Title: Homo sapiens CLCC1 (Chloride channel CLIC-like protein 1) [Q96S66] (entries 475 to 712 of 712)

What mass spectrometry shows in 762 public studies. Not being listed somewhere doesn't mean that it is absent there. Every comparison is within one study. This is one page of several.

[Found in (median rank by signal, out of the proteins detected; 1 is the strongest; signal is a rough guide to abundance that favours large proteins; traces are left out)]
COR-L24 cells | no. 5300 of 8500 (1 study)
HMy2.C1R cells | no. 5300 of 7700 (1 study)
MM.1S cells | no. 5500 of 8300 (1 study)
Flp-In 293 cells | no. 5300 of 7700 (1 study)
NCI-H660 cells | no. 6000 of 9500 (1 study)

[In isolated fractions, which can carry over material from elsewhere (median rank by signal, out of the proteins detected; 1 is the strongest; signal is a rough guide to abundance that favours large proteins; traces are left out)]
HEK293T cells, REEP5-positive ER membrane vesicles | no. 74 of 3700 (1 study)
HEK293T cells, SEC61b-positive ER membrane vesicles | no. 140 of 1700 (1 study)
HEK293T cells, microsomes | no. 410 of 6400 (1 study)
HEK293 cells, mitochondria | no. 610 of 6900 (3 studies, 550 to 1600)
Huh7 cells, cytoplasm | no. 630 of 5700 (1 study)
retinal pigment epithelium, mitochondria-enriched fraction | no. 610 of 4100 (1 study)
lung adenocarcinoma cell lines, membranes | no. 460 of 2200 (1 study)
SHEP21N cells, membranes | no. 630 of 3200 (1 study)
glioblastoma cells, mitochondria-associated membranes | no. 970 of 7500 (1 study)
PNT2 cells, membranes | no. 640 of 3000 (1 study)
metastatic melanoma tissue, extracellular vesicles | no. 960 of 6000 (1 study)
HEK293T cells, mitochondria | no. 730 of 2700 (1 study)
ARPE-19 cells, late endosomes | no. 700 of 2400 (1 study)
fibroblasts, organelles | no. 1200 of 6700 (1 study)
virions (Human betaherpesvirus 5 with Homo sapiens) | no. 790 of 2800 (1 study)
SK-N-BE(2)-C cells, plasma membrane | no. 1100 of 4900 (1 study)
fibroblasts, organelles (Homo sapiens with Murine respirovirus) | no. 1300 of 6700 (1 study)
K562 cells, lysosomes | no. 1000 of 3700 (1 study)
IMR-5 cells, plasma membrane | no. 1200 of 4500 (1 study)
SH-SY5Y cells, plasma membrane | no. 1200 of 4600 (1 study)
neuroblastoma xenograft, plasma membrane | no. 1200 of 4400 (1 study)
fibroblasts, nucleus (Homo sapiens with Murine respirovirus) | no. 1500 of 6600 (1 study)
fibroblasts, nucleus | no. 1600 of 6600 (1 study)
K562 cells, NP-40-soluble fraction | no. 1500 of 5400 (1 study)
brain white matter, myelin | no. 1400 of 4600 (1 study)
spinal cord, synaptoneurosomes | no. 1600 of 5500 (1 study)
A549 cells, early endosomes (Homo sapiens with Influenza A virus) | no. 1800 of 7400 (1 study)

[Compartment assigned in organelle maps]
endoplasmic reticulum | Flp-In 293 cells, MRC-5 cells, fibroblasts, U2OS cells, liver, HEK293 cells, SGBS adipocytes, THP-1 cells, CFBE41o- cells, A549 cells

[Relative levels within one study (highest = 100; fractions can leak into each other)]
central nervous system cancer cell lines 100, bone cancer cell lines 88, biliary tract cancer cell lines 86, endometrium cancer cell lines 84, down to haematopoietic and lymphoid cancer cell lines 27
hCMEC/D3 cells crude membranes 100, hCMEC/D3 cells plasma membrane 59, HBMEC/ciB cells crude membranes 54, HBMEC/ciB cells plasma membrane 17
HCC1937 cells 100, MCF7 cells 80, HCC70 cells 77, LCC2 cells 75, down to HCC1187 cells 47
BT-20 cells 100, HCC38 cells 75, MCF7 cells 55, HCC1419 cells 46, down to T47D cells 31
HCC1937 cells 100, MDA-MB-468 cells 92, MDA-MB-453 cells 58, HCC2157 cells 56, down to MDA-MB-231 cells 39
hepatocytes 100, hepatic stellate cells 63, Kupffer cells 41, liver sinusoidal endothelial cells 14
foreskin fibroblasts 100, induced pluripotent stem cells 45, embryoid bodies 35
RKO cells 100, HT-29 cells 47, induced pluripotent stem cells 37
foreskin fibroblasts 100, embryoid bodies 60, embryonic stem cells 48
HL-60 cells 100, KG-1a cells 78, SET-2 cells 70, ME-1 cells 70, down to EOL-1 cells 12
SK-MEL-3 cells 100, RPMI-7951 cells 81, SH-4 cells 77, SK-MEL-1 cells 40, down to A375 cells 30
ALL-PO cells 100, COG-LL-355h cells 92, COG-LL-394h cells 83, TANOUE cells 81, down to MOLT-14 cells 21
SU.86.86 cells 100, KYSE-270 cells 56, COR-L24 cells 14, TT cells 5
HEK293T cells 100, SK-N-AS cells 76, CAL-33 cells 54, Jurkat cells 19
HEK293T cells 100, RPE1 cells 99, U2OS cells 68, HCT116 cells 24
SNU-387 cells 100, Huh7 cells 68, HLE cells 63, HLF cells 60, down to Hep3B cells 35
A431 cells 100, K562 cells 62, LPS141 cells 50, SK-MEL-2 cells 48, down to Jurkat cells 8
MIA PaCa-2 cells 100, HPAC cells 83, AsPC-1 cells 79, SW1990 cells 76, down to Panc 10.05 cells 12
GAMG cells 100, A549 cells 92, LNCaP cells 78, MCF7 cells 64, down to Jurkat cells 5
SNU-387 cells 100, Huh7 cells 69, HLE cells 64, HLF cells 61, down to Hep3B cells 35
JHOC-5 cells 100, KURAMOCHI cells 90, SK-OV-3 cells 87, CaOV3 cells 83, down to A2780 cells 21
fractions of HEK293T cells: REEP5-positive ER membrane vesicles 100, microsomes 14, whole 5
fractions of HEK293T cells: SEC61b-positive ER membrane vesicles 100, microsomes 24, whole 9
fractions of MDA-MB-231 cells: motile vesicles 100, large extracellular vesicles 43, blebbisomes 39, small extracellular vesicles 3

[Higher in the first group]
osteogenic induction for 14 days vs growth medium (day 0), mock control cells, in human ASC/TERT1 adipose-derived mesenchymal stem cells carrying an empty vector: 4.9x (n=3)
EBV infection (4 days) vs uninfected, in primary B cells isolated from human peripheral blood and cultured: 1.6x (n=3)
EBV infection (7 days) vs uninfected, in primary B cells isolated from human peripheral blood and cultured: 1.6x (n=3)
EBV infection (14 days) vs uninfected, in primary B cells isolated from human peripheral blood and cultured: 2x (n=3)
EBV infection (28 days) vs uninfected, in primary B cells isolated from human peripheral blood and cultured: 2.4x (n=3)
adipogenic differentiation (14 days) vs undifferentiated, in human bone marrow-derived mesenchymal stromal cells expanded in culture: 2.2x (n=5)
BT-549 triple-negative breast cancer cells vs non-tumorigenic MCF-10A cells, in human BT-549 breast cancer cells vs human MCF-10A breast epithelial cells: 2.6x (n=9)
covalent PIN1 inhibitor CL41 vs DMSO, in cultured human cells: 1.4x (n=2)
covalent PIN1 inhibitor CL71 vs DMSO, in cultured human cells: 1.3x (n=2)
Torin plus ATR inhibitor vs Torin alone, in cultured human cells (FamC set): 1.3x (n=4)
120 days of differentiation vs undifferentiated stem cells, in human neocortex-derived neuroepithelial stem cell cultures: 2.7x (n=2)
rosiglitazone vs solvent control, in adipocytes differentiated in culture from stromal vascular fraction cells of human subcutaneous adipose tissue: 1.7x (n=7)
gefitinib-resistant HCC827/GR vs parental HCC827, in human HCC827 lung adenocarcinoma cells: 2x (n=3)
CB093 (24 h) vs DMSO, in human HCT-116 colon cancer cells: 1.9x (n=4)
auxin-induced UPF1 depletion (18 h) vs DMSO, in human HCT116 cells with auxin-inducible degron-tagged UPF1: 1.7x (n=5)
auxin-induced UPF1 depletion (24 h) vs DMSO, in human HCT116 cells with auxin-inducible degron-tagged UPF1: 1.8x (n=4)
chronic heat stress 39 °C for 4 days vs 37 °C, wild type, in human HEK293T cells: 2x (n=3)
chronic heat stress 39 °C for 4 days vs 37 °C, Hsp90α knockout, in human HEK293T cells: 1.7x (n=3)
chronic heat stress 39 °C for 4 days vs 37 °C, Hsp90β knockout, in human HEK293T cells: 1.6x (n=3)
MLN4924 vs DMSO in complete medium, in human HEK293T cells: 1.6x (n=4)
venetoclax-azacitidine resistant subline vs parental, in human HL-60 acute myeloid leukemia cells: 1.6x (n=4)
Torin2 (24 h) vs DMSO, in human HMC3 microglial cells: 2x (n=3)
50 µM mitragynine (24 h) vs DMSO vehicle, in human HT-29 colorectal adenocarcinoma cells: 1.9x (n=5)
ionizing radiation-induced senescence vs proliferating cells, in human hTERT RPE-1 retinal pigment epithelial cells: 1.6x (n=4)
replicative senescent vs proliferative, both ATP-supplemented, in NP-40-insoluble fraction of human IMR90 lung fibroblasts: 1.6x (n=4)
Inflachromene (5 days) vs untreated, in proliferative early-passage human IMR90 lung fibroblasts: 1.7x (n=3)
induced hepatocytes vs iPSCs, both control, in induced hepatocytes differentiated from human iPSCs in culture vs human induced pluripotent stem cells: 2.4x (n=5)
day 12 vs day 0 of neuronal differentiation, in H9 human embryonic stem cells differentiating into induced neurons by NGN2 induction: 1.3x (n=2)
day 60 vs day 5 of maturation, wild type, in human iPSC-derived cardiomyocytes: 3.3x (n=3)
day 60 vs day 5 of maturation, cTnC D65A mutant, in human iPSC-derived cardiomyocytes: 13x (n=3)
iPSC-derived endothelial cells (day 21) vs undifferentiated iPSCs, in human iPSC-derived endothelial cells vs human induced pluripotent stem cells: 2.5x (n=3)
day 17 of differentiation vs day 0, in human induced pluripotent stem cells differentiated into keratinocytes in culture: 2.1x (n=5)
day 4 of differentiation vs day 0 iPSCs, in human Ff-I01 iPSCs differentiated into hepatocyte-like cells in 2D culture: 1.5x (n=2)
day 7 of differentiation vs day 0 iPSCs, in human Ff-I01 iPSCs differentiated into hepatocyte-like cells in 2D culture: 2.1x (n=3)
day 9 of differentiation vs day 0 iPSCs, in human Ff-I01 iPSCs differentiated into hepatocyte-like cells in 2D culture: 2x (n=3)
day 11 of differentiation vs day 0 iPSCs, in human Ff-I01 iPSCs differentiated into hepatocyte-like cells in 2D culture: 2.4x (n=3); this study has 3 more such comparisons
chronic BRAF-inhibitor resistant vs parental, both DMSO-treated, in human K029A melanoma cells: 1.5x (n=3)
LNCaP prostate cancer cells vs benign RWPE-1 cells, both in MEM, in human LNCaP prostate cancer cells vs human RWPE-1 benign prostate epithelial cells: 1.8x (n=3)
CL1-5 cell line vs CL1-0 cell line, in membrane proteins from human lung adenocarcinoma cell lines: 2.7x (n=3)
FGF2 (24 h) vs control, in human MCF-7 breast cancer cells: 1.5x (n=3)
actinomycin D (18 h) vs untreated, in human MDA-MB-231 breast cancer cells: 1.7x (n=5)
E14 (1 µM, 18 h) vs DMSO, in human MM.1S multiple myeloma cells: 5.2x (n=4)
DOT1L inhibitor plus EZH2 inhibitor vs DMSO, in human OCI-Ly18 diffuse large B cell lymphoma cells: 1.9x (n=4)
PC3 prostate cancer cells vs benign RWPE-1 cells, both in MEM, in human PC3 prostate cancer cells vs human RWPE-1 benign prostate epithelial cells: 1.8x (n=3)
day 8 vs day 0 of neuronal induction, 2D culture, in human ReNcell neural stem cells differentiated into neurons: 1.8x (n=2)
day 18 vs day 0 of neuronal induction, 2D culture, in human ReNcell neural stem cells differentiated into neurons: 2.2x (n=2)
day 18 vs day 0 of neuronal induction, 3D culture, in human ReNcell neural stem cells differentiated into neurons: 1.5x (n=2)
retinoic acid in 10% FBS for 6 days vs undifferentiated, in human SH-SY5Y neuroblastoma cells: 2.1x (n=3)
retinoic acid then retinoic acid plus TPA in 10% FBS for 6 days vs undifferentiated, in human SH-SY5Y neuroblastoma cells: 1.8x (n=3)
retinoic acid in 3% FBS for 6 days vs undifferentiated, in human SH-SY5Y neuroblastoma cells: 1.6x (n=3)
differentiation for 10 days vs undifferentiated, wild type, in human SH-SY5Y neuroblastoma cells: 2.3x (n=3)
8 days vs 0 min of differentiation, in human pluripotent stem cells differentiating into cerebral organoids: 1.6x (n=4)
PMA-differentiated M0 macrophages vs undifferentiated THP-1 monocytes, in PMA-differentiated human THP-1 macrophages vs human THP-1 cells: 1.6x (n=3)
2% DMSO vs N2B27 medium without DMSO, in human naive pluripotent stem cells differentiated in 2D culture toward trophectoderm: 1.6x
CPSF6 knockdown vs non-silencing control, both at 39 °C, in human U-2 OS osteosarcoma cells: 1.7x (n=4)
TBXT-inhibiting DARPin D4 vs control DARPin E3_5, both with IGFBP3 knockout, in human UM-Chor1 chordoma cells expressing Cas9: 1.5x (n=3)

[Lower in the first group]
PeS-9 (4 µM, 48 h) vs DMSO vehicle, in human 22Rv1 prostate cancer cells: 1.7x (n=3)
3D culture vs 2D culture, in human C3A hepatocellular carcinoma cells: 1.6x (n=3)
SARS-CoV-2 infection (24 h) vs mock, in human Calu-3 cells: 1.6x (n=3)
Plasmax vs DMEM culture medium, in human CRL-1620 brain cancer cells: 41x (n=3)
Plasmax vs EMEM culture medium, in human CRL-1620 brain cancer cells: 43x (n=3)
Torin vs DMSO, in cultured human cells (FamC set): 1.6x (n=4)
Torin vs DMSO, in cultured human cells (FamB set): 1.5x (n=4)
DTT vs untreated, in human dermal fibroblasts: 2.8x (n=3)
DTT vs no DTT, both with PDGF, in human dermal fibroblasts: 3x (n=3)
embryoid bodies vs iPSCs, in embryoid bodies differentiated from human hi12 iPSCs vs human hi12 induced pluripotent stem cells: 1.3x (n=3)
doxycycline induction of GFP-TDP-43 wild type vs uninduced, in human HEK-293 cells with a doxycycline-inducible GFP-TDP-43 wild type transgene: 1.6x (n=4)
cysteine-free medium vs complete medium (24 h), in human HEK293T cells: 1.5x (n=4)
HNF4A DNA-binding domain deletion vs wild type, at day 16, in immature hepatocytes (day 16 of differentiation) derived from human embryonic stem cells: 2x (n=4)
sodium butyrate (0.5 mM, 5 days) vs undifferentiated, in human HL-60 clone 15 cells: 1.6x (n=4)
day 7 of neuronal induction vs undifferentiated iPSCs, in human iPSC-derived cells carrying doxycycline-inducible NGN2, cultured feeder-free: 1.5x (n=3)
iPSC 201B7 vs parental dermal fibroblasts, in human induced pluripotent stem cells 201B7 vs human dermal fibroblasts HDF1388 in culture: 3.6x (n=3)
CDS2 knockout vs control sgRNA, in human K562 leukemia cells: 1.6x (n=4)
imatinib-resistant ImR vs parental K562, both drug-free, in human K562 chronic myeloid leukemia cells and their imatinib-resistant derivative ImR: 1.4x (n=4)
radioresistant vs parental (radiosensitive), in human MDA-MB-231 triple-negative breast cancer cells: 1.8x (n=3)
doxycycline-induced EWSR1-FLI1 knockdown vs untreated, in human MHH-ES-1 Ewing sarcoma cells with doxycycline-inducible EWSR1-FLI1 shRNA: 1.6x (n=3)
100 nM crenolanib vs DMSO control, in human MOLM-14 acute myeloid leukemia cells: 1.3x (n=3)
IGF1 supplementation vs none, day 10 of differentiation, in primary human myotubes differentiated in culture from skeletal muscle myoblasts in serum-free medium: 1.7x (n=4)
day 10 vs day 1 of differentiation, with IGF1, in primary human myotubes differentiated in culture from skeletal muscle myoblasts in serum-free medium: 1.9x (n=4)
doxycycline-induced EWSR1-FLI1 knockdown vs untreated, in human RD-ES Ewing sarcoma cells with doxycycline-inducible EWSR1-FLI1 shRNA: 1.6x (n=3)
MZ1-resistant vs parental, in human SUM159 breast cancer cells: 2.1x (n=4)
Semliki Forest virus infection vs mock, in human THP-1 cells: 2.4x (n=4)
reconditioning with whole blood vs decellularized, in tissue-engineered human veins: 1.3x (n=15)

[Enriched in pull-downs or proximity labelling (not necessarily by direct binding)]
FLAG-SPSB1 pull-down vs empty vector pull-down, in anti-FLAG pull-downs from human 293FT cells: 8.6x (n=4)
HA-SARS-CoV-2 ORF3 pull-down vs control pull-down, in anti-HA pull-downs from human A549 cells expressing HA-tagged viral proteins: 350x (n=4)
HA-SARS-CoV ORF3a pull-down vs control pull-down, in anti-HA pull-downs from human A549 cells expressing HA-tagged viral proteins: 75x (n=4)
calnexin-HA pull-down vs untagged-cell pull-down, mock-infected, in anti-HA pull-downs of ER-enriched post-mitochondrial fractions from human A549 cells: 5.4x (n=6)
IL-23alpha co-IP vs empty vector, both UV-irradiated, in co-immunoprecipitates from transfected human cells: 2.5x (n=3)
TurboID-KCNK3 pull-down vs YFP or empty-vector control, in streptavidin pull-downs of biotinylated proteins from human cells expressing TurboID constructs: 31x (n=4)
APEX-KCNK3 pull-down vs YFP or empty-vector control, in streptavidin pull-downs of biotinylated proteins from human cells expressing APEX constructs: quantified only in APEX-KCNK3 (n=3)
CD47 pull-down vs control vector, in anti-HA pull-downs from human glioblastoma cells: 2.1x (n=3)
wild-type Sec61b pull-down vs control pull-down, in Sec61b pull-downs from human HEK293 cells: quantified only in Sec61b WT (n=2)
wild-type Sec61b pull-down with ER stress-inducing drug vs control pull-down, in Sec61b pull-downs from human HEK293 cells: quantified only in Sec61b WT + drug (n=2)
APEX2-CFTR WT pull-down vs non-transfected cells, in streptavidin pull-downs of biotinylated proteins from human HEK293 cells: quantified only in APEX2-CFTR WT (n=3)
anti-TOMM20 antibody vs control IgG, in antibody-guided proximity-labeling pull-downs from human HEK293T cells: 19x (n=3)
PIGBOS-FLAG pull-down vs mock pull-down, in anti-FLAG pull-downs from human HEK293T cells: 29x (n=3)
FLAG-GABARAPL1 pull-down vs control, in anti-FLAG pull-downs from human HEK293T cells: quantified only in GABARAPL1 WT (n=2)
PLD3-FLAG pull-down vs untagged PLD3 control, in anti-FLAG pull-downs from human HEK293T cells co-expressing PLD3 and FICD: 8.3x (n=3)
FICD-FLAG pull-down vs untagged FICD control, in anti-FLAG pull-downs from human HEK293T cells co-expressing FICD and PLD3: 7.9x (n=3)
ER-tag anti-HA IP vs control-tag IP, in human HEK293T cells expressing EMC3-mScarlet epitope-tag constructs: 150x (n=3)
TurboID-TMEM120A vs TurboID-NES, in streptavidin pull-downs from ER membrane fractions of human HEK293T cells treated with oleic acid: 19x (n=3)
split BirA* at lipid droplet-mitochondria contacts vs untransduced cells, in streptavidin pull-downs from human HepG2 cells: quantified only in split BirA* (n=4)
IRE1α-TurboID vs V5-TurboID control, both with DMSO, in streptavidin pull-downs of biotinylated proteins from human HMC-1.2 mast cell leukemia cells expressing IRE1α-TurboID vs streptavidin pull-downs of biotinylated proteins from human HMC-1.2 mast cell leukemia cells expressing V5-TurboID: quantified only in IRE1a DMSO (n=3)
IRE1α-TurboID vs V5-TurboID control, both with tunicamycin, in streptavidin pull-downs of biotinylated proteins from human HMC-1.2 mast cell leukemia cells expressing IRE1α-TurboID vs streptavidin pull-downs of biotinylated proteins from human HMC-1.2 mast cell leukemia cells expressing V5-TurboID: 14x (n=3)
APH1A-miniTurbo pull-down vs GFP-miniTurbo, both DMSO, in streptavidin pull-downs of miniTurbo proximity labelling in human KBM7 cells: 4.3x (n=3)
MCAM-BirA*-HA pull-down vs Lyn11-BirA*-HA pull-down, in BioID streptavidin pull-downs from human melanoma cells: 6.5x (n=3)
IFNAR1-TurboID vs Lyn11-GFP-TurboID, no IFN-α2, in streptavidin pull-downs of biotinylated proteins from human MRC-5/hTERT lung fibroblasts expressing TurboID fusions: quantified only in IFNAR1 0 min (n=2)
IFNAR1-TurboID vs Lyn11-GFP-TurboID, both with IFN-α2 for 20 min, in streptavidin pull-downs of biotinylated proteins from human MRC-5/hTERT lung fibroblasts expressing TurboID fusions: quantified only in IFNAR1 20 min (n=3)
IFNAR1-TurboID vs Lyn11-GFP-TurboID, both with IFN-α2 for 60 min, in streptavidin pull-downs of biotinylated proteins from human MRC-5/hTERT lung fibroblasts expressing TurboID fusions: quantified only in IFNAR1 60 min (n=3)
probe 1 vs Navtemadlin alone without probe, in streptavidin-enriched proteins from human SJSA-1 cells photo-crosslinked with clickable probes: quantified only in Probe 1 (n=4)
probe 2 vs Navtemadlin alone without probe, in streptavidin-enriched proteins from human SJSA-1 cells photo-crosslinked with clickable probes: quantified only in Probe 2 (n=4)
OB-b3 probe (1 µM) vs null probe (20 µM), in biotin-azide Neutravidin pull-downs of photo-crosslinked probe-labelled proteins from human SJSA-1 cells: quantified only in OB-b3 probe (n=4)
OP-1 probe (10 µM) vs null probe (20 µM), in biotin-azide Neutravidin pull-downs of photo-crosslinked probe-labelled proteins from human SJSA-1 cells: quantified only in OP-1 probe (n=4)
OB-b3 probe vs parent compound OB-b alone, in streptavidin-type (NeutrAvidin) enrichment of probe-labelled proteins from human SJSA-1 cells: quantified only in probe (n=4)
probe PP-2 vs parent compound without probe, in biotin-neutravidin enrichments of photo-crosslinked, clicked proteins from human SJSA-1 osteosarcoma cells: quantified only in probe (n=4)
Env BioID vs negative control, in BioID proximity-labelled proteins from human T-REx HEK293 cells: 4.4x (n=4)
NS2A BioID vs negative control, in BioID proximity-labelled proteins from human T-REx HEK293 cells: 30x (n=3)
NS2B BioID vs negative control, in BioID proximity-labelled proteins from human T-REx HEK293 cells: 11x (n=4)
NS4A BioID vs negative control, in BioID proximity-labelled proteins from human T-REx HEK293 cells: 22x (n=4)
NS4B BioID vs negative control, in BioID proximity-labelled proteins from human T-REx HEK293 cells: 20x (n=4)

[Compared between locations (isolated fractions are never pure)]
primary adipocytes vs stromal vascular fraction, in Homo sapiens: 1.7x higher (n=7)
density fraction 4 (endo-lysosomal-enriched EVs) vs fraction 1 (plasma membrane-enriched EVs), in extracellular vesicles isolated by density gradient from postmortem brain tissue of individuals with Alzheimer's disease: 2.1x higher (n=8)
density fraction 7 (mitochondria-enriched EVs) vs fraction 4 (endo-lysosomal-enriched EVs), in extracellular vesicles isolated by density gradient from postmortem brain tissue of individuals with Alzheimer's disease: 2.2x higher (n=8)
membrane/organelle fraction vs cytosol, resting cells, in Homo sapiens CD4+ T cells: 5x higher (n=3)
fibroblasts vs iPSCs, in Homo sapiens: 1.9x higher (n=3)
foreskin fibroblasts vs H9 embryonic stem cells, in Homo sapiens: 1.6x higher (n=3)
foreskin fibroblasts vs HS980 embryonic stem cells, in Homo sapiens: 2x higher (n=3)
plasma membrane vs crude membrane in hCMEC/D3 cells, in Homo sapiens hCMEC/D3 cells: 1.8x lower (n=3)
HCT116 vs HCT15 cells, both with BSA vehicle, in Homo sapiens: 3.5x lower (n=6)
microsomes vs cell lysate, in human HEK293T cells expressing cleavable epitope-tagged REEP5: 2.7x higher (n=3)
microsomes vs cell lysate, in human HEK293T cells expressing cleavable epitope-tagged SEC61b: 2.3x higher (n=3)
HLE cells vs PH5CH hepatocytes, in Homo sapiens: 1.6x higher (n=3)
hiPS cells vs HEK293 cells, both carrying inducible KRAB-dCas9, in Homo sapiens: 2.9x lower (n=3)
KURAMOCHI vs NIHOVCAR3 cells, in Homo sapiens: 3.5x higher (n=6)
CD44-negative GLAST-negative oligodendrocyte-like cells vs CD44-positive GLAST-positive astrocyte-like cells, in sorted cells of the IDH1-mutant astrocytoma-derived line LGG275 after growth factor withdrawal: 1.9x lower (n=3)
liver sinusoidal endothelial cells vs hepatocytes, in Homo sapiens: 4.5x lower (n=3)
MCF-7 vs HEK293 cells, in Homo sapiens: 2.1x higher (n=3)
MoVes vs small EVs, in extracellular vesicles from human MDA-MB-231 breast cancer cells: 32x higher (n=3)
hSYN1::dTomato+ neurons vs SOX2::EGFP+ progenitors at day 40, in Homo sapiens: 1.3x lower (n=3)
hSYN1::dTomato+ neurons vs SOX2::EGFP+ progenitors at day 90, in Homo sapiens: 1.4x lower (n=3)
hSYN1::dTomato+ neurons vs SOX2::EGFP+ progenitors at day 120, in Homo sapiens: 1.4x lower (n=3)
RKO cells vs iPSCs, in Homo sapiens: 2.6x higher (n=3)

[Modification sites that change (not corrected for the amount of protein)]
S438 phosphorylation (Q96S66): 30 min anti-IgM stimulation vs unstimulated, both with DMSO solvent, in human BL-2 Burkitt lymphoma cells: 2.4x higher (n=2)
S438 phosphorylation (Q96S66): 10% serum (10 min) vs untreated, in human BT-474 cells: 1.5x higher (n=4)
S438 phosphorylation (Q96S66): 10% serum (10 min) vs untreated, in human cardiac myocytes (HCM) in culture: 3.7x higher (n=4)
S438 phosphorylation (Q96S66): 10% serum (10 min) vs untreated, in human DLD-1 cells: 2.1x higher (n=4)
S438 phosphorylation (Q96S66): Salmonella infection (30 min) vs uninfected, in human HCT116 cells: 1.7x higher (n=3)
S438 phosphorylation (Q96S66): Salmonella infection for 2 h vs 30 min, in human HCT116 cells: 2.7x lower (n=3)
S438 phosphorylation (Q96S66): FGF4 (1 h) vs untreated, in human MCF-7 breast cancer cells: 2.8x higher (n=3)
S438 phosphorylation (Q96S66): 10% serum (10 min) vs untreated, in human ML-1 cells: 1.9x higher (n=4)
S438 phosphorylation (Q96S66): copanlisib plus subasumstat (24 h) vs vehicle control (24 h), in human pancreatic ductal adenocarcinoma cells: 2x lower (n=3)
S438 phosphorylation (Q96S66): 4 days vs 0 min of differentiation, in human pluripotent stem cells differentiating into cerebral organoids: 1.7x lower (n=4)
S509 phosphorylation (Q96S66): 30 min anti-IgM stimulation vs unstimulated, both with DMSO solvent, in human BL-2 Burkitt lymphoma cells: 1.3x lower (n=2)
S509 phosphorylation (Q96S66): 10% serum (10 min) vs untreated, in human HepG2 cells: 46x higher (n=4)
S509 phosphorylation (Q96S66): monkeypox virus infection (12 h) vs mock, in human foreskin fibroblast HFF-1 cells: 1.7x lower (n=5)
S509 phosphorylation (Q96S66): monkeypox virus infection (24 h) vs mock, in human foreskin fibroblast HFF-1 cells: 1.8x lower (n=5)
S509 phosphorylation (Q96S66): MRTX1257 (24 h) vs DMSO, in human MIA PaCa-2 pancreatic cancer cells: 1.7x lower (n=4)
S509 phosphorylation (Q96S66): copanlisib (24 h) vs vehicle control (24 h), in human pancreatic ductal adenocarcinoma cells: 2.4x lower (n=3)
S509 phosphorylation (Q96S66): copanlisib plus subasumstat (24 h) vs vehicle control (24 h), in human pancreatic ductal adenocarcinoma cells: 2.4x lower (n=3)
S509 phosphorylation (Q96S66): DYRK1B-SFB overexpression (doxycycline, 36 h) vs DYRK1B control line, in human RPE1 epithelial cells: 2.2x lower (n=2)
S509 phosphorylation (Q96S66): kinase-dead DYRK1A(K188R)-SFB vs wild-type DYRK1A-SFB overexpression, in human RPE-1 retinal pigment epithelial cells: 2.2x higher (n=4)
S509 phosphorylation (Q96S66): MRTX1257 (72 h) vs DMSO, in human SW837 colorectal cancer cells: 1.5x lower (n=4)
S509 phosphorylation (Q96S66): 10 µM ALGERNON (72 h) vs untreated, in human U251 glioblastoma cells: 1.5x higher (n=4)
S524 phosphorylation (Q96S66): cisplatin for 24 h vs untreated, V5 control cells, in human OVCAR5 ovarian cancer cells: 2.3x higher (n=4)
S524 phosphorylation (Q96S66): cisplatin for 24 h vs untreated, V5-CT45 cells, in human OVCAR5 ovarian cancer cells: 2.9x higher (n=4)
S524 phosphorylation (Q96S66): DYRK1A(WT)-SFB overexpression vs parental, in human RPE-1 retinal pigment epithelial cells: 2.7x lower (n=4)
S524 phosphorylation (Q96S66): kinase-dead DYRK1A(K188R)-SFB vs wild-type DYRK1A-SFB overexpression, in human RPE-1 retinal pigment epithelial cells: 3x higher (n=4)
S524 phosphorylation (Q96S66): 10 µM ALGERNON (72 h) vs untreated, in human U251 glioblastoma cells: 2x higher (n=4)
S532 phosphorylation (Q96S66): MRTX1257 (24 h) vs DMSO, in human NCI-H358 lung cancer cells: 1.6x lower (n=4)
S532 phosphorylation (Q96S66): 10% serum (10 min) vs untreated, in human HaCaT cells: 21x lower (n=4)
S532 phosphorylation (Q96S66): MRTX1257 (24 h) vs DMSO, in human MIA PaCa-2 pancreatic cancer cells: 1.9x lower (n=4)
S532 phosphorylation (Q96S66): copanlisib (24 h) vs vehicle control (24 h), in human pancreatic ductal adenocarcinoma cells: 3x lower (n=3)
S532 phosphorylation (Q96S66): copanlisib plus subasumstat (24 h) vs vehicle control (24 h), in human pancreatic ductal adenocarcinoma cells: 2.5x lower (n=3)
S532 phosphorylation (Q96S66): DYRK1A(WT)-SFB overexpression vs parental, in human RPE-1 retinal pigment epithelial cells: 1.5x lower (n=4)
S532 phosphorylation (Q96S66): kinase-dead DYRK1A(K188R)-SFB vs wild-type DYRK1A-SFB overexpression, in human RPE-1 retinal pigment epithelial cells: 1.8x higher (n=4)
S532 phosphorylation (Q96S66): 8 days vs 0 min of differentiation, in human pluripotent stem cells differentiating into cerebral organoids: 1.6x higher (n=4)
S532 phosphorylation (Q96S66): MRTX1257 (24 h) vs DMSO, in human SW837 colorectal cancer cells: 1.4x lower (n=4)
S532 phosphorylation (Q96S66): 10 µM ALGERNON (72 h) vs untreated, in human U251 glioblastoma cells: 2x higher (n=4)
S548 phosphorylation (Q96S66): copanlisib (24 h) vs vehicle control (24 h), in human pancreatic ductal adenocarcinoma cells: 2.2x lower (n=3)
S548 phosphorylation (Q96S66): copanlisib plus subasumstat (24 h) vs vehicle control (24 h), in human pancreatic ductal adenocarcinoma cells: 2.2x lower (n=3)
T482 phosphorylation (Q96S66): vvDD-IL2 vaccinia virus infection vs mock, in human PANC-1 pancreatic carcinoma cells: 1.5x lower (n=4)